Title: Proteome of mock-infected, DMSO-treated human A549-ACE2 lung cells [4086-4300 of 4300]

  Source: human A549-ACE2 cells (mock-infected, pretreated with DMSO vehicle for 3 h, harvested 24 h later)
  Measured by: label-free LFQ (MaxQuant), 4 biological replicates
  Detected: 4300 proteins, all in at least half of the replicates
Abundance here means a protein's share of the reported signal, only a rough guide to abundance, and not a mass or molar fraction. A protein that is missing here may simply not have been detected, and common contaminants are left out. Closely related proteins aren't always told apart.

gene,abundance (ppm),seen in
TOR1B,3.8,2/4
MRPL42,3.7,2/4
COG2,3.7,4/4
CHEK1,3.7,4/4
HAX1,3.7,2/4
GSKIP,3.7,2/4
CEP85,3.7,2/4
HERC2,3.7,2/4
OSTM1,3.7,2/4
MAP3K20,3.7,2/4
PEX14,3.6,2/4
CHAC2,3.6,2/4
ZNF280C,3.6,2/4
ITM2C,3.6,4/4
GPD1L,3.6,2/4
QTRT1,3.6,2/4
NF2,3.6,3/4
DOCK9,3.6,3/4
TNPO2,3.6,2/4
RASSF10,3.6,2/4
RAB3D,3.5,2/4
ZNF148,3.5,4/4
ZMIZ1,3.5,4/4
TLE5,3.5,3/4
FLCN,3.5,2/4
NUSAP1,3.5,3/4
C2orf49,3.4,2/4
SAMD1,3.4,2/4
PI4KA,3.3,2/4
MGA,3.3,2/4
VAMP8,3.3,2/4
RWDD1,3.3,2/4
WDR48,3.3,2/4
CTTNBP2NL,3.3,2/4
HS2ST1,3.3,2/4
UPF2,3.3,2/4
MIEF1,3.3,3/4
LCMT1,3.2,2/4
TARBP2,3.2,2/4
ZMYM3,3.2,2/4
UBE2E2/UBE2E3,3.2,2/4
MT-ND1,3.2,2/4
CLCN7,3.2,2/4
PPCDC,3.2,3/4
FBXL18,3.2,2/4
ATG4B,3.1,2/4
SLC38A10,3.1,3/4
ATXN7L3B,3.1,2/4
BRD3,3.1,2/4
CAMK1D,3.1,2/4
INTS1,3.1,3/4
RTN4RL2,3,2/4
CHID1,3,3/4
FA2H,3,3/4
TRIM24,3,2/4
ADAM17,3,2/4
CPSF4,3,2/4
MAP3K2,3,3/4
WRNIP1,3,2/4
HECTD3,3,2/4
CD70,3,2/4
HEATR6,2.9,2/4
GPATCH1,2.9,2/4
TSPYL5,2.9,2/4
PKD2,2.9,2/4
EMC10,2.9,2/4
PPP3CB,2.9,3/4
MAZ,2.9,2/4
LHPP,2.8,2/4
MADD,2.8,2/4
UBAC1,2.8,2/4
NTHL1,2.8,2/4
CNOT7,2.8,2/4
CDCA5,2.8,2/4
ARIH2,2.8,2/4
STBD1,2.8,2/4
SLC9A6,2.8,3/4
KCTD9,2.8,2/4
SERINC1,2.8,2/4
GGCX,2.8,2/4
GCNT3,2.8,2/4
RASA1,2.8,2/4
SLC12A9,2.7,4/4
PHACTR4,2.7,2/4
LIN54,2.7,2/4
MPHOSPH8,2.7,2/4
SCLY,2.7,2/4
SIRT2,2.7,2/4
DHX33,2.7,2/4
PPIL2,2.7,2/4
MSRB2,2.7,2/4
HAVCR1,2.7,2/4
SHCBP1,2.6,2/4
TRIAP1,2.6,2/4
ANKS3,2.6,2/4
SRGN,2.6,2/4
DDX59,2.6,2/4
EIF4EBP2,2.6,2/4
TFIP11,2.6,2/4
RPRD1A,2.6,2/4
PLIN4,2.5,2/4
EED,2.5,2/4
ELP4,2.5,2/4
CDC26,2.5,2/4
INPP4B,2.5,4/4
MCM3AP,2.5,2/4
RPIA,2.5,2/4
TSKU,2.5,2/4
FAM98C,2.4,2/4
PREPL,2.4,2/4
EPHB4,2.4,2/4
SDHAF3,2.4,2/4
USP28,2.4,3/4
UNC13D,2.4,2/4
TSEN54,2.4,2/4
SH3D19,2.4,2/4
MRPL40,2.4,2/4
CIAO3,2.3,2/4
TRAPPC6B,2.3,2/4
ORC4,2.3,2/4
SETMAR,2.3,3/4
SLC35F2,2.3,2/4
WWP2,2.3,3/4
SLC23A2,2.3,2/4
NCDN,2.3,3/4
CYTH2,2.3,2/4
ATP7A,2.3,2/4
CIB1,2.3,2/4
USP32,2.2,2/4
POLR3A,2.2,2/4
FBXO3,2.2,2/4
CDH2,2.2,2/4
ZNF574,2.2,2/4
CANT1,2.2,2/4
KNSTRN,2.2,2/4
COA4,2.2,2/4
UMAD1,2.2,2/4
JUND,2.2,2/4
PTPRK,2.1,2/4
TIMM29,2.1,2/4
CYP20A1,2.1,2/4
MED21,2.1,2/4
NIPBL,2.1,2/4
TYSND1,2.1,2/4
SNRNP27,2.1,2/4
GOSR2,2.1,2/4
C18orf21,2.1,2/4
TMEM222,2.1,2/4
UQCC2,2.1,2/4
CDH17,2.1,2/4
RB1,2,2/4
PRPF39,2,2/4
PCDH9,2,2/4
MED16,2,2/4
SNUPN,2,2/4
PSMG3,2,2/4
SNX7,1.9,2/4
ERICH5,1.9,2/4
ERCC5,1.9,2/4
SMYD3,1.9,2/4
USP16,1.9,2/4
PANK2,1.9,2/4
BNIP3,1.9,2/4
MOCOS,1.8,2/4
TDRP,1.8,2/4
ACTR5,1.8,2/4
RAD1,1.8,2/4
GUSB,1.8,2/4
PTPRM,1.8,2/4
SLC12A7,1.8,2/4
TAF6,1.8,2/4
NLRX1,1.7,4/4
CIC,1.7,2/4
TOM1L2,1.7,2/4
SLC17A5,1.7,2/4
URM1,1.6,2/4
SLC38A7,1.6,2/4
PMF1,1.6,2/4
COG1,1.6,2/4
MYL6B,1.6,2/4
USE1,1.6,2/4
AMFR,1.5,2/4
SRCAP,1.5,2/4
NRSN2,1.5,2/4
TCF12,1.5,2/4
MRPL51,1.5,2/4
CDC34,1.5,2/4
UBL7,1.5,2/4
HDHD2,1.4,3/4
DNTTIP1,1.4,2/4
NDUFAF1,1.4,2/4
EYA3,1.4,2/4
COMMD8,1.3,2/4
IFT25,1.3,2/4
POLE,1.3,2/4
ANO10,1.3,2/4
ZFAND5,1.3,2/4
SLC29A2,1.3,2/4
PTGR3,1.3,2/4
VPS39,1.3,2/4
ANAPC16,1.3,2/4
RALBP1,1.2,2/4
ADGRG6,1.2,2/4
RIPK2,1.2,2/4
CHDH,1.2,2/4
ARL6,1.1,2/4
HAUS3,1.1,2/4
AP1G2,1,2/4
DENND1A,1,2/4
PLEKHF1,1,2/4
PIK3R2,0.93,2/4
SELENBP1,0.9,2/4
ORC5,0.81,2/4
NCKIPSD,0.65,2/4
NSL1,0.6,2/4